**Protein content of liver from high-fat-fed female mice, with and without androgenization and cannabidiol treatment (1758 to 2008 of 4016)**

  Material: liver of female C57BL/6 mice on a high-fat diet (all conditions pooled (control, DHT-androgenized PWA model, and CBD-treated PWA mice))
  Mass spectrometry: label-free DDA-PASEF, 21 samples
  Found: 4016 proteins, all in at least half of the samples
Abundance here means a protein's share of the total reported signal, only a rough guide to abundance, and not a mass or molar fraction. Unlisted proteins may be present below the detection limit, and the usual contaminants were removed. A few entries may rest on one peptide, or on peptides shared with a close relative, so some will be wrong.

  Ptges2 – Prostaglandin E synthase 2 | 47 ppm
  Emilin1 – EMILIN-1 | 47 ppm
  Ttc39c – Tetratricopeptide repeat protein 39C | 47 ppm
  Mavs – Mitochondrial antiviral-signaling protein | 47 ppm
  Upb1 – Beta-ureidopropionase | 47 ppm
  Mrpl49 – Large ribosomal subunit protein mL49 | 47 ppm
  Pdcl3 – Phosducin-like protein 3 | 47 ppm
  Tdo2 – Tryptophan 2,3-dioxygenase | 47 ppm
  Psmb10 – Proteasome subunit beta type-10 | 47 ppm
  Prodh2 – Hydroxyproline dehydrogenase | 47 ppm
  Prep – Prolyl endopeptidase | 47 ppm
  Dbnl – Drebrin-like protein | 47 ppm
  Uqcrh – Cytochrome b-c1 complex subunit 6, mitochondrial | 47 ppm
  Gfus – GDP-L-fucose synthase | 47 ppm
  Cda – Cytidine deaminase | 47 ppm
  Picalm – Phosphatidylinositol-binding clathrin assembly protein | 46 ppm
  Coq7 – NADPH-dependent 3-demethoxyubiquinone 3-hydroxylase, mitochondrial | 46 ppm
  Lamtor1 – Ragulator complex protein LAMTOR1 | 46 ppm
  Dusp3 – Dual specificity protein phosphatase 3 | 46 ppm
  Pef1 – Peflin | 46 ppm
  Reep3 – Receptor expression-enhancing protein 3 | 46 ppm
  Serpinc1 – Antithrombin-III | 46 ppm
  Cyp3a25 – Cytochrome P450 3A25 | 46 ppm
  Rab5a – Ras-related protein Rab-5A | 46 ppm
  Cd47 – Leukocyte surface antigen CD47 | 46 ppm
  Acacb – Acetyl-CoA carboxylase 2 | 46 ppm
  Mpdu1 – Mannose-P-dolichol utilization defect 1 protein | 46 ppm
  Creld1 – Protein disulfide isomerase Creld1 | 46 ppm
  Q8WUR0 – Protein C19orf12 homolog | 46 ppm
  Txnrd2 – Thioredoxin reductase 2, mitochondrial | 46 ppm
  Srp9 – Signal recognition particle 9 kDa protein | 46 ppm
  Gys2 – Glycogen [starch] synthase, liver | 46 ppm
  Rars1 – Arginine--tRNA ligase, cytoplasmic | 46 ppm
  Nceh1 – Neutral cholesterol ester hydrolase 1 | 46 ppm
  Gns – N-acetylglucosamine-6-sulfatase | 46 ppm
  Slco1a1 – Solute carrier organic anion transporter family member 1A1 | 46 ppm
  Lbr – Delta(14)-sterol reductase LBR | 46 ppm
  Ncstn – Nicastrin | 46 ppm
  Ruvbl1 – RuvB-like 1 | 46 ppm
  Ubtf – Nucleolar transcription factor 1 | 46 ppm
  F2 – Prothrombin | 46 ppm
  Serpina1e – Alpha-1-antitrypsin 1-5 | 46 ppm
  Lsm4 – U6 snRNA-associated Sm-like protein LSm4 | 46 ppm
  Amt – Aminomethyltransferase, mitochondrial | 46 ppm
  Plg – Plasminogen | 46 ppm
  Nmral1 – NmrA-like family domain-containing protein 1 | 46 ppm
  Azgp1 – Zinc-alpha-2-glycoprotein | 45 ppm
  Tmx1 – Thioredoxin-related transmembrane protein 1 | 45 ppm
  Nln – Neurolysin, mitochondrial | 45 ppm
  Mrpl13 – Large ribosomal subunit protein uL13m | 45 ppm
  Clns1a – Methylosome subunit pICln | 45 ppm
  Abi1 – Abl interactor 1 | 45 ppm
  Apoc3 – Apolipoprotein C-III | 45 ppm
  Ctss – Cathepsin S | 45 ppm
  Mdp1 – Magnesium-dependent phosphatase 1 | 45 ppm
  Stim1 – Stromal interaction molecule 1 | 45 ppm
  Prorsd1 – Prolyl-tRNA synthetase associated domain-containing protein 1 | 45 ppm
  Abcc2 – ATP-binding cassette sub-family C member 2 | 45 ppm
  Ostc – Oligosaccharyltransferase complex subunit OSTC | 45 ppm
  Ubl4a – Ubiquitin-like protein 4A | 45 ppm
  Slco1b2 – Solute carrier organic anion transporter family member 1B2 | 45 ppm
  Scfd1 – Sec1 family domain-containing protein 1 | 45 ppm
  Sdhd – Succinate dehydrogenase [ubiquinone] cytochrome b small subunit, mitochondrial | 45 ppm
  Gpx3 – Glutathione peroxidase 3 | 45 ppm
  Atp6v1b2 – V-type proton ATPase subunit B, brain isoform | 45 ppm
  Apoh – Beta-2-glycoprotein 1 | 45 ppm
  Skic8 – Superkiller complex protein 8 | 45 ppm
  Csrp1 – Cysteine and glycine-rich protein 1 | 45 ppm
  Ascc2 – Activating signal cointegrator 1 complex subunit 2 | 45 ppm
  Afg3l1 – Mitochondrial inner membrane m-AAA protease component AFG3L1 | 45 ppm
  Emc8 – ER membrane protein complex subunit 8 | 45 ppm
  Ugt3a1 – UDP-glucuronosyltransferase 3A1 | 44 ppm
  Itih4 – Inter alpha-trypsin inhibitor, heavy chain 4 | 44 ppm
  Acnat1 – Acyl-coenzyme A amino acid N-acyltransferase 1 | 44 ppm
  Pts – 6-pyruvoyl tetrahydrobiopterin synthase | 44 ppm
  Parva – Alpha-parvin | 44 ppm
  Grb14 – Growth factor receptor-bound protein 14 | 44 ppm
  Prpf19 – Pre-mRNA-processing factor 19 | 44 ppm
  Hdhd5 – Haloacid dehalogenase-like hydrolase domain-containing 5 | 44 ppm
  Cadm1 – Cell adhesion molecule 1 | 44 ppm
  Atp2a3 – Sarcoplasmic/endoplasmic reticulum calcium ATPase 3 | 44 ppm
  Snrpg – Small nuclear ribonucleoprotein G | 44 ppm
  Snx9 – Sorting nexin-9 | 44 ppm
  Eif4e – Eukaryotic translation initiation factor 4E | 44 ppm
  Mrps22 – Small ribosomal subunit protein mS22 | 44 ppm
  Proc – Vitamin K-dependent protein C | 44 ppm
  Mri1 – Methylthioribose-1-phosphate isomerase | 44 ppm
  Abcb4 – Phosphatidylcholine translocator ABCB4 | 44 ppm
  Ces1e – Carboxylesterase 1E | 44 ppm
  Snap23 – Synaptosomal-associated protein 23 | 44 ppm
  Dpm1 – Dolichol-phosphate mannosyltransferase subunit 1 | 44 ppm
  Mcrip1 – Mapk-regulated corepressor-interacting protein 1 | 44 ppm
  Anp32e – Acidic leucine-rich nuclear phosphoprotein 32 family member E | 43 ppm
  Ndufa1 – NADH dehydrogenase [ubiquinone] 1 alpha subcomplex subunit 1 | 43 ppm
  Baiap2 – BAR/IMD domain-containing adapter protein 2 | 43 ppm
  Ap1g1 – AP-1 complex subunit gamma-1 | 43 ppm
  Ece1 – Endothelin-converting enzyme 1 | 43 ppm
  Mylk3/Mylk4/Mylk2 – Myosin light chain kinase 3 | 43 ppm
  Palld – Palladin | 43 ppm
  Pak2 – Serine/threonine-protein kinase PAK 2 | 43 ppm
  Usp10 – Ubiquitin carboxyl-terminal hydrolase 10 | 43 ppm
  Ssbp1 – Single-stranded DNA-binding protein, mitochondrial | 43 ppm
  Isca2 – Iron-sulfur cluster assembly 2 homolog, mitochondrial | 43 ppm
  Lsr – Lipolysis-stimulated lipoprotein receptor | 43 ppm
  Srsf9 – Serine/arginine-rich splicing factor 9 | 43 ppm
  Isoc2b – Isochorismatase domain-containing protein 2B | 43 ppm
  Arfip1 – Arfaptin-1 | 43 ppm
  Emc4 – ER membrane protein complex subunit 4 | 43 ppm
  Pcmtd1 – Protein-L-isoaspartate O-methyltransferase domain-containing protein 1 | 43 ppm
  Pex19 – Peroxisomal biogenesis factor 19 | 43 ppm
  Nnmt – Nicotinamide N-methyltransferase | 43 ppm
  Rbm17 – Splicing factor 45 | 43 ppm
  Sec16b – Protein transport protein Sec16B | 43 ppm
  Stt3b – Dolichyl-diphosphooligosaccharide--protein glycosyltransferase subunit STT3B | 42 ppm
  Ttc1 – Tetratricopeptide repeat protein 1 | 42 ppm
  Serpina6 – Corticosteroid-binding globulin | 42 ppm
  Fkbp8 – Peptidyl-prolyl cis-trans isomerase FKBP8 | 42 ppm
  Nsdhl – Sterol-4-alpha-carboxylate 3-dehydrogenase, decarboxylating | 42 ppm
  Coro7 – Coronin-7 | 42 ppm
  Stx12 – Syntaxin-12 | 42 ppm
  Faf2 – FAS-associated factor 2 | 42 ppm
  Rps24 – Small ribosomal subunit protein eS24 | 42 ppm
  Anp32b – Acidic leucine-rich nuclear phosphoprotein 32 family member B | 42 ppm
  Mbl1 – Mannose-binding protein A | 42 ppm
  Rwdd1 – RWD domain-containing protein 1 | 42 ppm
  Lpp – Lipoma-preferred partner homolog | 42 ppm
  Plbd1 – Phospholipase B-like 1 | 42 ppm
  Bin1 – Myc box-dependent-interacting protein 1 | 42 ppm
  Plpp3 – Phospholipid phosphatase 3 | 42 ppm
  Tsn – Translin | 42 ppm
  Stom – Stomatin | 42 ppm
  Emc7 – Endoplasmic reticulum membrane protein complex subunit 7 | 42 ppm
  Plbd2 – Putative phospholipase B-like 2 | 42 ppm
  Gstm7 – Glutathione S-transferase Mu 7 | 42 ppm
  Hnrnpul1 – Heterogeneous nuclear ribonucleoprotein U-like protein 1 | 42 ppm
  Slc25a12 – Electrogenic aspartate/glutamate antiporter SLC25A12, mitochondrial | 42 ppm
  Nudt21 – Cleavage and polyadenylation specificity factor subunit 5 | 42 ppm
  Cyp4v2 – Cytochrome P450 4V2 | 41 ppm
  Txndc15 – Thioredoxin domain-containing protein 15 | 41 ppm
  Top2b – DNA topoisomerase 2-beta | 41 ppm
  Mrpl28 – Large ribosomal subunit protein bL28m | 41 ppm
  Sfxn3 – Sideroflexin-3 | 41 ppm
  Diablo – Diablo IAP-binding mitochondrial protein | 41 ppm
  Casp8 – Caspase-8 | 41 ppm
  Vti1b – Vesicle transport through interaction with t-SNAREs homolog 1B | 41 ppm
  Thtpa – Thiamine-triphosphatase | 41 ppm
  Psme3 – Proteasome activator complex subunit 3 | 41 ppm
  Mrps16 – Small ribosomal subunit protein bS16m | 41 ppm
  Csnk2b – Casein kinase II subunit beta | 41 ppm
  Eps15 – Epidermal growth factor receptor substrate 15 | 41 ppm
  Hm13 – Signal peptide peptidase | 41 ppm
  Lsm7 – U6 snRNA-associated Sm-like protein LSm7 | 41 ppm
  Eif2b4 – Translation initiation factor eIF2B subunit delta | 41 ppm
  Npepps – Puromycin-sensitive aminopeptidase | 41 ppm
  Tsg101 – Tumor susceptibility gene 101 protein | 41 ppm
  Lhpp – Phospholysine phosphohistidine inorganic pyrophosphate phosphatase | 41 ppm
  Pde5a – cGMP-specific 3',5'-cyclic phosphodiesterase | 41 ppm
  Sf3a3 – Splicing factor 3A subunit 3 | 41 ppm
  Arf5 – ADP-ribosylation factor 5 | 41 ppm
  Rufy3 – Protein RUFY3 | 41 ppm
  Mrpl24 – Large ribosomal subunit protein uL24m | 41 ppm
  Rasip1 – Ras-interacting protein 1 | 41 ppm
  Epb41l2 – Band 4.1-like protein 2 | 41 ppm
  Rbbp9 – Serine hydrolase RBBP9 | 41 ppm
  Pgp – Glycerol-3-phosphate phosphatase | 41 ppm
  Pym1 – Partner of Y14 and mago | 41 ppm
  Man2a1 – Alpha-mannosidase 2 | 41 ppm
  Entpd1 – Ectonucleoside triphosphate diphosphohydrolase 1 | 41 ppm
  Dap3 – Small ribosomal subunit protein mS29 | 41 ppm
  Nup155 – Nuclear pore complex protein Nup155 | 41 ppm
  Flot1 – Flotillin-1 | 41 ppm
  Selenof – Selenoprotein F | 40 ppm
  Rbmx – RNA-binding motif protein, X chromosome | 40 ppm
  Qars1 – Glutamine--tRNA ligase | 40 ppm
  Actn2 – Alpha-actinin-2 | 40 ppm
  Lancl1 – Glutathione S-transferase LANCL1 | 40 ppm
  Hnrnpul2 – Heterogeneous nuclear ribonucleoprotein U-like protein 2 | 40 ppm
  Nagk – N-acetyl-D-glucosamine kinase | 40 ppm
  Rprd1b – Regulation of nuclear pre-mRNA domain-containing protein 1B | 40 ppm
  Nsun2 – RNA cytosine C(5)-methyltransferase NSUN2 | 40 ppm
  Gdi1 – Rab GDP dissociation inhibitor alpha | 40 ppm
  Snrnp200 – U5 small nuclear ribonucleoprotein 200 kDa helicase | 40 ppm
  Srp14 – Signal recognition particle 14 kDa protein | 40 ppm
  Tmem254 – Transmembrane protein 254 | 40 ppm
  Gspt1 – Eukaryotic peptide chain release factor GTP-binding subunit ERF3A | 40 ppm
  Tbcb – Tubulin-folding cofactor B | 40 ppm
  Oxnad1 – Oxidoreductase NAD-binding domain-containing protein 1 | 40 ppm
  Dsg2 – Desmoglein-2 | 40 ppm
  Ppfibp1 – Liprin-beta-1 | 40 ppm
  Pon2 – Serum paraoxonase/arylesterase 2 | 40 ppm
  Prrc1 – Protein PRRC1 | 40 ppm
  Ctnnb1 – Catenin beta-1 | 40 ppm
  Commd9 – COMM domain-containing protein 9 | 40 ppm
  Pik3ap1 – Phosphoinositide 3-kinase adapter protein 1 | 40 ppm
  Nck1 – SH2/SH3 adapter protein Nck1 | 40 ppm
  Magt1 – Dolichyl-diphosphooligosaccharide--protein glycosyltransferase subunit MAGT1 | 40 ppm
  Nfs1 – Cysteine desulfurase | 40 ppm
  Nudt19 – Acyl-coenzyme A diphosphatase NUDT19 | 40 ppm
  Cstf2 – Cleavage stimulation factor subunit 2 | 40 ppm
  Mecr – Enoyl-[acyl-carrier-protein] reductase, mitochondrial | 40 ppm
  Snrpc – U1 small nuclear ribonucleoprotein C | 40 ppm
  Sod3 – Extracellular superoxide dismutase [Cu-Zn] | 40 ppm
  Mpv17 – Mitochondrial inner membrane protein Mpv17 | 39 ppm
  Tomm40 – Mitochondrial import receptor subunit TOM40 homolog | 39 ppm
  Fdft1 – Squalene synthase | 39 ppm
  Dhtkd1 – 2-oxoadipate dehydrogenase complex component E1 | 39 ppm
  Mrpl46 – Large ribosomal subunit protein mL46 | 39 ppm
  Creg1 – Protein CREG1 | 39 ppm
  Psmd12 – 26S proteasome non-ATPase regulatory subunit 12 | 39 ppm
  Ilf3 – Interleukin enhancer-binding factor 3 | 39 ppm
  Dpp3 – Dipeptidyl peptidase 3 | 39 ppm
  Scrib – Protein scribble homolog | 39 ppm
  Shtn1 – Shootin-1 | 39 ppm
  Pafah1b1 – Platelet-activating factor acetylhydrolase IB subunit beta | 39 ppm
  Prpsap1 – Phosphoribosyl pyrophosphate synthase-associated protein 1 | 39 ppm
  Eif3h – Eukaryotic translation initiation factor 3 subunit H | 39 ppm
  Parp9 – Protein mono-ADP-ribosyltransferase PARP9 | 39 ppm
  Surf4 – Surfeit locus protein 4 | 39 ppm
  Atl2 – Atlastin-2 | 39 ppm
  Cops4 – COP9 signalosome complex subunit 4 | 39 ppm
  Nherf2 – Na(+)/H(+) exchange regulatory cofactor NHE-RF2 | 39 ppm
  Manba – Beta-mannosidase | 39 ppm
  Ptk2b – Protein-tyrosine kinase 2-beta | 39 ppm
  Snap29 – Synaptosomal-associated protein 29 | 39 ppm
  Wipf3 – WAS/WASL-interacting protein family member 3 | 39 ppm
  Zc3h15 – Zinc finger CCCH domain-containing protein 15 | 39 ppm
  Bid – BH3-interacting domain death agonist | 39 ppm
  Rexo2 – Oligoribonuclease, mitochondrial | 38 ppm
  Irgm1 – Immunity-related GTPase family M protein 1 | 38 ppm
  Deptor – DEP domain-containing mTOR-interacting protein | 38 ppm
  Eefsec – Selenocysteine-specific elongation factor | 38 ppm
  Cobll1 – Cordon-bleu protein-like 1 | 38 ppm
  Ik – Protein Red | 38 ppm
  Myh9 – Myosin-9 | 38 ppm
  Fetub – Fetuin-B | 38 ppm
  Pdxdc1 – Pyridoxal-dependent decarboxylase domain-containing protein 1 | 38 ppm
  Gripap1 – GRIP1-associated protein 1 | 38 ppm
  Sepsecs – O-phosphoseryl-tRNA(Sec) selenium transferase | 38 ppm
  Capn2 – Calpain-2 catalytic subunit | 38 ppm
  Ccdc124 – Coiled-coil domain-containing protein 124 | 38 ppm
  Prps1 – Ribose-phosphate pyrophosphokinase 1 | 38 ppm
  Cnn3 – Calponin-3 | 38 ppm
  Sts – Steryl-sulfatase | 38 ppm
  Pdcd10 – Programmed cell death protein 10 | 38 ppm
  Sh3bgrl3 – SH3 domain-binding glutamic acid-rich-like protein 3 | 38 ppm
  Fbxo6 – F-box only protein 6 | 38 ppm
  Atp1b3 – Sodium/potassium-transporting ATPase subunit beta-3 | 38 ppm
  Gmfb – Glia maturation factor beta | 38 ppm
  Ilk – Scaffold protein ILK | 38 ppm
  Afmid – Kynurenine formamidase | 38 ppm
  Rpl36a – Large ribosomal subunit protein eL42 | 38 ppm